Homo sapiens Tubulin alpha-3E chain (TUBA3E)

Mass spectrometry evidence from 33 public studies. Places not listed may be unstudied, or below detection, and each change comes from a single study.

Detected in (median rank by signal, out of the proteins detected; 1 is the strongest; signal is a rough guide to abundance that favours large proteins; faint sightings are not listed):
  C-33 A cells	rank 20 of 1400 (1 study)
  SiHa cells	rank 26 of 1400 (1 study)
  small airway	rank 77 of 2600 (1 study)
  cardiac endothelial cells	rank 140 of 8400 (1 study)
  lung endothelial cells	rank 140 of 8500 (1 study)
  honeycomb cyst airway	rank 100 of 3500 (1 study)
  blood outgrowth endothelial cells	rank 170 of 8300 (1 study)
  liver endothelial cells	rank 180 of 8400 (1 study)
  fibroblastic foci	rank 130 of 2700 (1 study)
  kidney endothelial cells	rank 260 of 8500 (1 study)
  aortic endothelial cells	rank 270 of 8600 (1 study)
  epithelium overlying fibroblastic foci	rank 160 of 2500 (1 study)
  brain endothelial cells	rank 310 of 8500 (1 study)
  alveoli	rank 180 of 1400 (1 study)
  thoracic aorta	rank 660 of 6800 (1 study)
  articular chondrocytes	rank 750 of 7200 (1 study)
  urinary bladder	rank 460 of 1600 (1 study)
  testis	rank 570 of 2000 (1 study)
  NCH82 cells	rank 660 of 2600 (1 study)
  breast	rank 1400 of 7300 (1 study)
  adrenal gland	rank 1500 of 6300 (1 study)
  left ventricle	rank 1500 of 5800 (2 studies, 750 to 2200)
  heart left ventricle	rank 1200 of 2800 (2 studies, 830 to 1600)
  municipal wastewater influent (microbial community with Homo sapiens)	rank 2300 of 9000 (1 study)
  HFFF-TERT fibroblasts (Homo sapiens with Human betaherpesvirus 5)	rank 2600 of 7800 (1 study)
  Ramos cells	rank 2700 of 6600 (1 study)
  liver	rank 2500 of 4800 (2 studies)
  substantia nigra	rank 2800 of 5200 (1 study)
  brain	rank 4400 of 6300 (1 study)

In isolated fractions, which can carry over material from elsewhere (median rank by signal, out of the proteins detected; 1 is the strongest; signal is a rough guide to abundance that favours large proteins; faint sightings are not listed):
  middle frontal gyrus, membranes	rank 5 of 1700 (1 study)
  H69AR cells, membranes	rank 16 of 830 (1 study)
  MRC-5 cells, membranes	rank 22 of 870 (1 study)
  T47D cells, mitochondria	rank 61 of 2100 (1 study)
  MDA-MB-231 cells, mitochondria	rank 68 of 2100 (1 study)
  Jurkat cells, extracellular vesicles	rank 75 of 1600 (1 study)
  HEK293 cells, soluble fraction	rank 220 of 4300 (1 study)
  MCF-12F cells, mitochondria	rank 210 of 2100 (1 study)
  brain microvascular endothelial cells, extracellular vesicles	rank 260 of 1500 (1 study)
  U2OS cells, mitochondria-enriched membranes	rank 1100 of 3900 (1 study)

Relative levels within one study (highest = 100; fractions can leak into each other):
  MDA-MB-231 cells mitochondria 100, T47D cells mitochondria 75, MCF-12F cells mitochondria 27

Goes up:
  auxin-induced UPF1 depletion (15 h) vs DMSO — human HCT116 cells with auxin-inducible degron-tagged UPF1 — 1.5-fold (n=5)
  auxin-induced UPF1 depletion (18 h) vs DMSO — human HCT116 cells with auxin-inducible degron-tagged UPF1 — 2.1-fold (n=5)
  auxin-induced UPF1 depletion (24 h) vs DMSO — human HCT116 cells with auxin-inducible degron-tagged UPF1 — 1.8-fold (n=4)
  lymphocyte-rich hepatocellular carcinoma vs adjacent normal tissue — formalin-fixed paraffin-embedded liver tissue from patients with hepatocellular carcinoma — 2.5-fold (n=13)
  500 nM decitabine vs untreated — human SKOV3-IP1 ovarian cancer cells — quantified only in decitabine (n=3)
  Sertoli cell only syndrome vs obstructive azoospermia with normal spermatogenesis — formalin-fixed paraffin-embedded testis biopsies from men with azoospermia — 4-fold (n=9)

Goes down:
  conversion into adipocyte-like cells vs non-converted fibroblasts — normal human dermal fibroblasts cultured in vitro — 1.5-fold (n=6)
  MG132 (from 2 h after infection) vs no MG132, in vaccinia virus infection at 12 h — human HFFF-TERT fibroblasts — 1.4-fold (n=3)

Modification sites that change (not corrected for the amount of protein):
  T340 phosphorylation (Q6PEY2): 10% serum (10 min) vs untreated — human cardiac myocytes (HCM) in culture — 20-fold lower (n=4)